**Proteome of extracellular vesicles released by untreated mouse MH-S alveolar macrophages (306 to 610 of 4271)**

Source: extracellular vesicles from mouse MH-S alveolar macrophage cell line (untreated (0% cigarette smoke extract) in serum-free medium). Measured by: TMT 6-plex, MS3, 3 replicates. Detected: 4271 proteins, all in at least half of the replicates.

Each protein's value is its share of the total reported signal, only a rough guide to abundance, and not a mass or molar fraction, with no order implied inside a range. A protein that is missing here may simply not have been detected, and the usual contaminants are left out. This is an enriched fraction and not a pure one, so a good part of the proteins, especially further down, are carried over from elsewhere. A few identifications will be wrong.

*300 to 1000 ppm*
1300001I01Rik
Abcc1
Abcc3 [known location: basolateral cell membrane and basal cell membrane]
Abr [known location: cell projection and dendritic spine]
Aco1
Aco2 [known location: mitochondrion]
Acot7
Ada [known location: cell membrane and cell junction]
Adh5 [known location: cytoplasm]
Adsl
Ahcyl1 [known location: endoplasmic reticulum and cytoplasm]
Aldh9a1 [known location: cytoplasm and cytosol]
Anxa11 [known location: cytoplasm and melanosome]
Anxa7
Ap2a1 [known location: cell membrane and membrane]
Ap2m1
Aprt [known location: cytoplasm]
Arcn1 [known location: cytoplasm and Golgi]
Arhgdia [known location: cytoplasm]
Arpc1b [known location: cytoplasm and cytoskeleton]
Arpc2 [known location: cytoplasm and cytoskeleton]
As3mt [known location: cytoplasm and cytosol]
Atp1b3 [known location: apical cell membrane and basolateral cell membrane]
Atp2a2 [known location: endoplasmic reticulum and sarcoplasmic reticulum membrane]
Atp5f1a [known location: mitochondrion and cell membrane]
Atp5f1b [known location: mitochondrion]
Atp6v0d1 [known location: membrane and lysosome]
Atp6v1e1 [known location: apical cell membrane and cytoplasmic vesicle]
Atp6v1h [known location: cytoplasmic vesicle and clathrin-coated vesicle membrane]
Atxn10 [known location: cytoplasm and perinuclear region]
Baiap2
Bin1
Blvra [known location: cytoplasm and cytosol]
C3 [known location: secreted and cell surface]
Cad
Cand1 [known location: cytoplasm and nucleus]
Canx
Caprin1 [known location: cytoplasm and cytoplasmic ribonucleoprotein granule]
Capza1
Cars1 [known location: cytoplasm]
Cast
Cbx3
Cc2d1b [known location: nucleus]
Cd36
Cdc42 [known location: cell membrane and midbody]
Chmp4b [known location: cytoplasm and cytosol]
Ckap5 [known location: cytoplasm and cytoskeleton]
Clic1
Clic4 [known location: cytoplasm and cytoskeleton]
Clta
Copb1 [known location: cytoplasm and Golgi]
Copb2 [known location: cytoplasm and cytosol]
Copg1 [known location: cytoplasm and cytosol]
Cops4
Cpne3 [known location: nucleus and cytoplasm]
Csde1
Cstb [known location: cytoplasm]
Ctsa
Ctsz [known location: lysosome]
Cyfip1 [known location: cytoplasm and perinuclear region]
Dab2 [known location: cytoplasmic vesicle and clathrin-coated vesicle membrane]
Dars1 [known location: cytoplasm]
Dbnl [known location: cytoplasm and cytoskeleton]
Dctn2
Ddx1 [known location: nucleus and cytoplasm]
Ddx17
Ddx39
Ddx3x
Diap1
Dmxl1
Dnaja1 [known location: membrane and cytoplasm]
Dnaja2
Dnajc7
Dnm2 [known location: cytoplasm and cytoskeleton]
Dnmt1 [known location: nucleus and cytoplasm]
Dock10 [known location: nucleus and cytoplasm]
Dock7
Dpp3
Dync1li1 [known location: cytoplasm and chromosome]
Efhd2
Eftud2
Eif2a
Eif2s1 [known location: cytoplasm and stress granule]
Eif2s3x
Eif3d [known location: cytoplasm]
Eif3e
Eif4b
Eif4g1
Eif5b [known location: cytoplasm]
Esd [known location: cytoplasm and cytoplasmic vesicle]
Ezr
Fabp5
Farsb
Fdps
Fh [known location: mitochondrion and cytoplasm]
Flii [known location: nucleus and cytoplasm]
Fubp1
Fyb1 [known location: cytoplasm and nucleus]
G3bp1
Ganab [known location: endoplasmic reticulum and Golgi]
Get3 [known location: cytoplasm and endoplasmic reticulum]
Glod4 [known location: mitochondrion]
Gm45713
Gmps
Gna13 [known location: membrane and melanosome]
Gnas [known location: cell membrane]
Gpd1l [known location: cytoplasm]
Grb2
Gsdmd [known location: cytoplasm and cytosol]
Gsto1 [known location: cytoplasm and cytosol]
H2-K1
Hars
Hcfc1 [known location: nucleus and cytoplasm]
Hdgf [known location: nucleus and cytoplasm]
Hdlbp [known location: cytoplasm and nucleus]
Hist1h3d
Hk3
Hnrnpa1
Hnrnpa3
Hnrnpc
Hnrnpd [known location: nucleus and cytoplasm]
Hnrnpf [known location: nucleus and nucleoplasm]
Hnrnpm
Hnrnpr
Hspe1
Hyou1 [known location: endoplasmic reticulum]
Iars1 [known location: cytoplasm and cytosol]
Idh1
Impdh2
Ipo7 [known location: cytoplasm and nucleus]
Kars
Ldhb [known location: cytoplasm and mitochondrion]
Lima1 [known location: cytoplasm and cell junction]
Lrpap1
Luc7l3 [known location: nucleus]
Marcksl1 [known location: cytoplasm and cytoskeleton]
Mcm2 [known location: nucleus and chromosome]
Mcm3
Mcm6 [known location: nucleus and chromosome]
Mcm7
Mfge8
Mki67 [known location: chromosome and nucleus]
Mta2 [known location: nucleus]
Mtpn [known location: cytoplasm and nucleus]
Mybbp1a [known location: nucleus and nucleolus]
Myh10
Myo1c [known location: cytoplasm and nucleus]
Myo5a
Naa15
Naa25
Naca [known location: cytoplasm and nucleus]
Nampt
Nans [known location: cytoplasm]
Nap1l4
Napg [known location: membrane and Golgi]
Nckap1l [known location: membrane and cytoplasm]
Ndrg1 [known location: cytoplasm and cytosol]
Ndrg3
Nherf1 [known location: cytoplasm and apical cell membrane]
Niban2 [known location: cytoplasm and cytosol]
Nmt1 [known location: cytoplasm and cytosol]
Nono
Nsf [known location: cytoplasm]
Nsfl1c
Nsun2
Nucb1 [known location: Golgi and cytoplasm]
Numa1 [known location: nucleus and nucleoplasm]
Oas3 [known location: cytoplasm and nucleus]
Ogfr
Osbpl8 [known location: endoplasmic reticulum and nucleus]
OTTMUSWSBG00059279
Pafah1b1
Paics
Pak2 [known location: cytoplasm and nucleus]
Parp1
Pdia4
Pdia6 [known location: endoplasmic reticulum and cell membrane]
Pebp1
Pfas [known location: cytoplasm]
Pfkl [known location: cytoplasm]
Plaa [known location: nucleus and cytoplasm]
Plcg2 [known location: membrane raft]
Plek
Plekho2
Plin3 [known location: lipid droplet and endosome membrane]
Pls3
Ppa1
Ppp1ca [known location: cytoplasm and nucleus]
Ppt1
Prdx5 [known location: mitochondrion and cytoplasm]
Prmt1
Prpf19 [known location: nucleus and nucleoplasm]
Prps1l3
Prrc2c
Psma2 [known location: cytoplasm and nucleus]
Psma3
Psma4 [known location: cytoplasm and nucleus]
Psma5 [known location: cytoplasm and nucleus]
Psmc1 [known location: cytoplasm and nucleus]
Psmc4
Psmc6 [known location: cytoplasm and nucleus]
Psmd11
Psmd12
Psmd13
Psmd14
Psmd6
Ptbp1
Puf60 [known location: nucleus]
Pygb
Rab14 [known location: recycling endosome and early endosome membrane]
Rab18
Rab2a
Rab35
Rab5c [known location: cell membrane and early endosome membrane]
Ranbp1
Rangap1
Rcc2 [known location: nucleus and nucleolus]
Rhog
Rnf213 [known location: cytoplasm and cytosol]
Rnpep [known location: secreted]
Rpa1
Rpl10
Rpl12 [known location: cytoplasm]
Rpl14-ps1
Rpl19
Rpl23a
Rpl24
Rpl26
Rpl27 [known location: cytoplasm and cytosol]
Rpl27a [known location: cytoplasm]
Rpl29 [known location: cytoplasm]
Rpl32 [known location: cytoplasm]
Rpl34 [known location: cytoplasm and cytosol]
Rpl35a [known location: cytoplasm]
Rpl36a [known location: cytoplasm]
Rpl8 [known location: cytoplasm]
Rplp0
Rplp2
Rps10 [known location: cytoplasm and nucleus]
Rps11 [known location: cytoplasm and nucleus]
Rps12
Rps18
Rps23
Rps25 [known location: cytoplasm]
Rps3
Rps4x [known location: cytoplasm and nucleus]
Rps7
Rps8 [known location: cytoplasm and membrane]
Rps9 [known location: cytoplasm and nucleus]
Rpsa [known location: cell membrane and cytoplasm]
Rrm1 [known location: cytoplasm]
Rtcb [known location: nucleus and cytoplasm]
Ruvbl2 [known location: nucleus and nucleoplasm]
S100a4
Sae1 [known location: nucleus]
Samhd1 [known location: nucleus and chromosome]
Sdcbp
Sec23b
Sec31a [known location: cytoplasm and cytoplasmic vesicle]
Septin2 [known location: cytoplasm and cytoskeleton]
Septin7 [known location: cytoplasm and chromosome]
Set
Sf3a1 [known location: nucleus]
Sf3b2 [known location: nucleus]
Sf3b3
Sfpq [known location: nucleus and cytoplasm]
Slc16a1
Slc1a5
Slc7a1
Snrnp200 [known location: nucleus]
Sord [known location: mitochondrion and cell projection]
Srm
Srrm2 [known location: nucleus]
Srrt [known location: nucleus and nucleoplasm]
Ssb
Stxbp1 [known location: cytoplasm and cytosol]
Stxbp2
Stxbp3 [known location: cytoplasm and cytosol]
Tcea1
Tcirg1
Tes
Thop1
Tpd52
Tpr
Trpv2 [known location: cell membrane and cytoplasm]
Tubb6
Txnl1
Txnrd1 [known location: cytoplasm]
Uba2 [known location: cytoplasm and nucleus]
Ubap2l [known location: nucleus and chromosome]
Ube2l3
Ubr4 [known location: cytoplasm and cytoskeleton]
Uchl3 [known location: cytoplasm]
Upf1 [known location: cytoplasm and p-body]
Uso1 [known location: cytoplasm and cytosol]
Usp14 [known location: cytoplasm and cell membrane]
Usp9x
Vapa [known location: endoplasmic reticulum and cell membrane]
Vcl [known location: cell membrane and cell junction]
Vps35
Vps4b
Wars
Xpnpep1
Xpo1 [known location: cytoplasm and nucleus]
Ywhaq